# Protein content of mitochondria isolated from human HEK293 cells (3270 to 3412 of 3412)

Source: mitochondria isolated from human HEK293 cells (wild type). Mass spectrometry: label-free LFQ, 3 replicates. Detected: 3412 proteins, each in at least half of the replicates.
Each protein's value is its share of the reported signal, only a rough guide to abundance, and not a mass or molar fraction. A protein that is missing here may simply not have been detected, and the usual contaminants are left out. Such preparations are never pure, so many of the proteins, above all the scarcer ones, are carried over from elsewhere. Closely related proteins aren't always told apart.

ZDHHC2 [Q9UIJ5]: 3.8 ppm, usual location: postsynaptic density and postsynaptic recycling endosome membrane; CSNK1A1/CSNK1A1L [P48729]: 3.7 ppm, seen in 2 of 3, usual location: cytoplasm and cytoskeleton; NPTX1 [Q15818]: 3.7 ppm, usual location: secreted and cytoplasmic vesicle; CCNB2 [O95067]: 3.7 ppm, seen in 2 of 3; MTMR1 [Q13613]: 3.7 ppm, usual location: cell membrane and cytoplasm; DHRS13 [Q6UX07]: 3.7 ppm, usual location: secreted; DCLK1 [O15075]: 3.7 ppm; ADK [P55263]: 3.7 ppm, seen in 2 of 3, usual location: nucleus and cytoplasm; PLEKHA3 [Q9HB20]: 3.6 ppm, usual location: Golgi; PRKAG1 [P54619]: 3.6 ppm, seen in 2 of 3; MVB12A [Q96EY5]: 3.6 ppm, usual location: cytoplasm and nucleus; SH3BGRL3 [Q9H299]: 3.6 ppm, usual location: cytoplasm and cytosol; MAP7D1 [Q3KQU3]: 3.6 ppm, seen in 2 of 3, usual location: cytoplasm and cytoskeleton; MCM7 [P33993]: 3.6 ppm, seen in 2 of 3, usual location: nucleus and chromosome; NHLRC2 [Q8NBF2]: 3.6 ppm, usual location: cytoplasm and cytosol; WASF1 [Q92558]: 3.5 ppm, seen in 2 of 3, usual location: cytoplasm and cytoskeleton; DNAJB9 [Q9UBS3]: 3.5 ppm, seen in 2 of 3, usual location: endoplasmic reticulum; MRTO4 [Q9UKD2]: 3.5 ppm, seen in 2 of 3, usual location: nucleus and nucleolus; GPR107 [Q5VW38]: 3.5 ppm, usual location: cell membrane and Golgi; MYADM [Q96S97]: 3.5 ppm, seen in 2 of 3, usual location: membrane; RNASEH1 [O60930]: 3.5 ppm, usual location: cytoplasm; PLEKHF1 [Q96S99]: 3.5 ppm, usual location: nucleus and cytoplasm; VRK2 [Q86Y07]: 3.5 ppm, seen in 2 of 3, usual location: cytoplasm and endoplasmic reticulum; EFR3A [Q14156]: 3.5 ppm, seen in 2 of 3, usual location: cell membrane and cytoplasm.
MBTPS1 [Q14703]: 3.5 ppm, seen in 2 of 3, usual location: endoplasmic reticulum and Golgi; PRPF40A [O75400]: 3.5 ppm, usual location: nucleus; GTF2F1 [P35269]: 3.5 ppm, usual location: nucleus; CNOT7 [Q9UIV1]: 3.5 ppm, usual location: nucleus and cytoplasm; IMPDH1 [P20839]: 3.5 ppm, usual location: cytoplasm and nucleus; PLA2G12A [Q9BZM1]: 3.4 ppm, seen in 2 of 3, usual location: secreted and cytoplasm; CNOT11 [Q9UKZ1]: 3.4 ppm, seen in 2 of 3, usual location: cytoplasm and nucleus; HS6ST2 [Q96MM7]: 3.4 ppm, seen in 2 of 3, usual location: membrane; ARV1 [Q9H2C2]: 3.4 ppm, seen in 2 of 3, usual location: endoplasmic reticulum; EPHA3 [P29320]: 3.4 ppm, usual location: cell membrane and secreted; RAET1G/ULBP2/RAET1L [Q6H3X3]: 3.4 ppm, seen in 2 of 3, usual location: cell membrane and endoplasmic reticulum; RAD21 [O60216]: 3.3 ppm, seen in 2 of 3, usual location: nucleus and chromosome; ZRANB2 [O95218]: 3.3 ppm, seen in 2 of 3, usual location: nucleus; KIF5C [O60282]: 3.3 ppm, seen in 2 of 3, usual location: cytoplasm and cytoskeleton; PDCD2L [Q9BRP1]: 3.3 ppm, seen in 2 of 3; FAM177A1 [Q8N128]: 3.3 ppm, seen in 2 of 3; PIGA [P37287]: 3.3 ppm, seen in 2 of 3, usual location: endoplasmic reticulum; KATNB1 [Q9BVA0]: 3.3 ppm, usual location: cytoplasm and cytoskeleton; HMGN3 [Q15651]: 3.2 ppm, seen in 2 of 3, usual location: nucleus; ARHGEF26 [Q96DR7]: 3.2 ppm, seen in 2 of 3, usual location: cell projection and ruffle; TK1 [P04183]: 3.2 ppm, seen in 2 of 3, usual location: cytoplasm; DDX46 [Q7L014]: 3.2 ppm, seen in 2 of 3, usual location: nucleus and cajal body; VPS26B [Q4G0F5]: 3.2 ppm, seen in 2 of 3, usual location: cytoplasm and membrane; DDX18 [Q9NVP1]: 3.2 ppm, usual location: nucleus and nucleolus.
TRAF4 [Q9BUZ4]: 3.2 ppm, seen in 2 of 3, usual location: cytoplasm and nucleus; KIAA1191 [Q96A73]: 3.2 ppm, usual location: cytoplasm; FPGS [Q05932]: 3.1 ppm, seen in 2 of 3, usual location: mitochondrion and cytoplasm; SYBU [Q9NX95]: 3.1 ppm, usual location: cytoplasm and cytoskeleton; GLYR1 [Q49A26]: 3.1 ppm, seen in 2 of 3, usual location: nucleus and chromosome; HLA-DRB1/HLA-DPB1 [P01911]: 3.1 ppm, usual location: cell membrane and endoplasmic reticulum; PTPA [Q15257]: 3.1 ppm, seen in 2 of 3, usual location: cytoplasm and nucleus; ADCK2 [Q7Z695]: 3.1 ppm, seen in 2 of 3, usual location: mitochondrion and membrane; BCCIP [Q9P287]: 3.1 ppm, seen in 2 of 3, usual location: nucleus and cytoplasm; LYAR [Q9NX58]: 3 ppm, seen in 2 of 3, usual location: nucleus and nucleolus; LAMA1 [P25391]: 3 ppm, usual location: secreted and extracellular space; APOE [P02649]: 3 ppm, usual location: secreted and extracellular space; RIOK2 [Q9BVS4]: 3 ppm, usual location: cytoplasm; PLD1 [Q13393]: 3 ppm, seen in 2 of 3, usual location: cytoplasm and perinuclear region; PBK [Q96KB5]: 3 ppm, seen in 2 of 3; NUMBL [Q9Y6R0]: 3 ppm, seen in 2 of 3, usual location: cytoplasm; IRAK1 [P51617]: 3 ppm, usual location: cytoplasm and nucleus; NACC1 [Q96RE7]: 3 ppm, usual location: nucleus and cytoplasm; NUDCD2 [Q8WVJ2]: 3 ppm, seen in 2 of 3, usual location: chromosome and centromere; TMCC3 [Q9ULS5]: 2.9 ppm, seen in 2 of 3, usual location: endoplasmic reticulum; AP1S2 [P56377]: 2.9 ppm, seen in 2 of 3, usual location: Golgi and cytoplasmic vesicle membrane; ANOS1 [P23352]: 2.9 ppm, usual location: cell membrane and secreted; EPB41L1 [Q9H4G0]: 2.8 ppm, seen in 2 of 3, usual location: cytoplasm and cytoskeleton; PLEKHG3 [A1L390]: 2.8 ppm, seen in 2 of 3, usual location: cytoplasm and cytoskeleton.
LYSMD3 [Q7Z3D4]: 2.8 ppm, usual location: cell membrane and Golgi; XPO5 [Q9HAV4]: 2.8 ppm, usual location: nucleus and cytoplasm; ALG11 [Q2TAA5]: 2.8 ppm, seen in 2 of 3, usual location: endoplasmic reticulum; CRYZL1 [O95825]: 2.8 ppm, seen in 2 of 3, usual location: early endosome; ACIN1 [Q9UKV3]: 2.8 ppm, seen in 2 of 3, usual location: nucleus and nucleoplasm; CDK16/CDK17 [Q00536]: 2.8 ppm, seen in 2 of 3, usual location: cytoplasm and cytoplasmic vesicle; PANK4 [Q9NVE7]: 2.7 ppm, seen in 2 of 3, usual location: cytoplasm; LRWD1 [Q9UFC0]: 2.7 ppm, usual location: nucleus and chromosome; CGNL1 [Q0VF96]: 2.7 ppm, usual location: cell junction and tight junction; NRDC [O43847]: 2.7 ppm, seen in 2 of 3, usual location: mitochondrion and cell projection; OAF [Q86UD1]: 2.6 ppm, seen in 2 of 3; KIF2C [Q99661]: 2.6 ppm, seen in 2 of 3, usual location: cytoplasm and cytoskeleton; CABLES1 [Q8TDN4]: 2.6 ppm, seen in 2 of 3, usual location: nucleus and cytoplasm; SRC [P12931]: 2.6 ppm, usual location: cell membrane and mitochondrion; CRLF3 [Q8IUI8]: 2.5 ppm, seen in 2 of 3, usual location: cytoplasm; CCDC93 [Q567U6]: 2.5 ppm, seen in 2 of 3, usual location: early endosome; AASDHPPT [Q9NRN7]: 2.5 ppm, usual location: cytoplasm and cytosol; SMARCE1 [Q969G3]: 2.5 ppm, usual location: nucleus; MGAT1 [P26572]: 2.4 ppm, usual location: Golgi and cytoplasm; NUP37 [Q8NFH4]: 2.4 ppm, usual location: chromosome and centromere; CEP57 [Q86XR8]: 2.4 ppm, usual location: nucleus and cytoplasm; NOCT [Q9UK39]: 2.4 ppm, usual location: cytoplasm and nucleus; USP16 [Q9Y5T5]: 2.4 ppm, seen in 2 of 3, usual location: nucleus and cytoplasm; USP20 [Q9Y2K6]: 2.3 ppm, seen in 2 of 3, usual location: cytoplasm and endoplasmic reticulum.
CDC42SE2 [Q9NRR3]: 2.3 ppm, seen in 2 of 3, usual location: cytoplasm and cytoskeleton; FAM185A [Q8N0U4]: 2.3 ppm, seen in 2 of 3; TRIP12 [Q14669]: 2.3 ppm, seen in 2 of 3, usual location: nucleus and nucleoplasm; USP10 [Q14694]: 2.3 ppm, usual location: cytoplasm and nucleus; GEMIN2 [O14893]: 2.3 ppm, seen in 2 of 3, usual location: nucleus and gem; ANKH [Q9HCJ1]: 2.3 ppm, seen in 2 of 3, usual location: cell membrane; STBD1 [O95210]: 2.2 ppm, seen in 2 of 3, usual location: preautophagosomal structure membrane and endoplasmic reticulum; HSPA13 [P48723]: 2.2 ppm, usual location: microsome and endoplasmic reticulum; SNX11 [Q9Y5W9]: 2.2 ppm, usual location: cell membrane and endosome; RIF1 [Q5UIP0]: 2.2 ppm, usual location: nucleus and chromosome; MAGED2/TRO [Q9UNF1]: 2.2 ppm, seen in 2 of 3; GGA2/GGA1/GGA3 [Q9UJY4]: 2.2 ppm, seen in 2 of 3, usual location: Golgi and endosome membrane; RASAL2 [Q9UJF2]: 2.1 ppm, seen in 2 of 3; LRP6 [O75581]: 2.1 ppm, seen in 2 of 3, usual location: cell membrane and endoplasmic reticulum; ARL1 [P40616]: 2.1 ppm, usual location: Golgi and membrane; USP7 [Q93009]: 2.1 ppm, seen in 2 of 3, usual location: nucleus and cytoplasm; HIGD1A [Q9Y241]: 2.1 ppm, usual location: mitochondrion; PES1 [O00541]: 2.1 ppm, seen in 2 of 3, usual location: nucleus and nucleolus; WASHC2C/WASHC2A [Q9Y4E1]: 2.1 ppm, seen in 2 of 3, usual location: early endosome membrane and cell membrane; TBC1D5 [Q92609]: 2.1 ppm, seen in 2 of 3, usual location: endosome membrane and cytoplasmic vesicle; NFX1 [Q12986]: 2 ppm, usual location: nucleus; PI4K2B [Q8TCG2]: 2 ppm, seen in 2 of 3, usual location: cytoplasm and cytosol; RANBP6 [O60518]: 2 ppm, seen in 2 of 3, usual location: cytoplasm and nucleus; PHIP [Q8WWQ0]: 2 ppm, seen in 2 of 3, usual location: nucleus.
GABPA [Q06546]: 1.9 ppm, seen in 2 of 3, usual location: nucleus; ELMO2 [Q96JJ3]: 1.9 ppm, seen in 2 of 3, usual location: cytoplasm and cytosol; SHKBP1 [Q8TBC3]: 1.9 ppm, seen in 2 of 3, usual location: lysosome; CROT [Q9UKG9]: 1.9 ppm, seen in 2 of 3, usual location: peroxisome; PRKCA [P17252]: 1.8 ppm, seen in 2 of 3, usual location: cytoplasm and cell membrane; GBF1 [Q92538]: 1.8 ppm, seen in 2 of 3, usual location: Golgi and endoplasmic reticulum; TYW1 [Q9NV66]: 1.8 ppm, seen in 2 of 3; PGAP1 [Q75T13]: 1.7 ppm, seen in 2 of 3, usual location: endoplasmic reticulum; KTI12 [Q96EK9]: 1.7 ppm, seen in 2 of 3; MSH6 [P52701]: 1.7 ppm, seen in 2 of 3, usual location: nucleus and chromosome; CCNK [O75909]: 1.7 ppm, seen in 2 of 3, usual location: nucleus; CPNE1 [Q99829]: 1.6 ppm, seen in 2 of 3, usual location: nucleus and cytoplasm; PDCD4 [Q53EL6]: 1.6 ppm, seen in 2 of 3, usual location: nucleus and cytoplasm; CTCF [P49711]: 1.6 ppm, seen in 2 of 3, usual location: nucleus and nucleoplasm; RRP1B [Q14684]: 1.4 ppm, seen in 2 of 3, usual location: nucleus and nucleolus; PPME1 [Q9Y570]: 1.4 ppm, seen in 2 of 3; EHD3 [Q9NZN3]: 1.3 ppm, seen in 2 of 3, usual location: recycling endosome membrane and cell membrane; CHST14 [Q8NCH0]: 1.3 ppm, seen in 2 of 3, usual location: Golgi; ZNF561/ZNF146/ZNF562 [Q8N587]: 1.2 ppm, seen in 2 of 3, usual location: nucleus; NHLRC3 [Q5JS37]: 1.2 ppm, seen in 2 of 3, usual location: secreted; UBXN6 [Q9BZV1]: 1.1 ppm, seen in 2 of 3, usual location: cytoplasm and cytosol; LRIG2 [O94898]: 0.89 ppm, seen in 2 of 3, usual location: cell membrane and cytoplasm; RRM2 [P31350]: 0.68 ppm, seen in 2 of 3, usual location: cytoplasm and nucleus.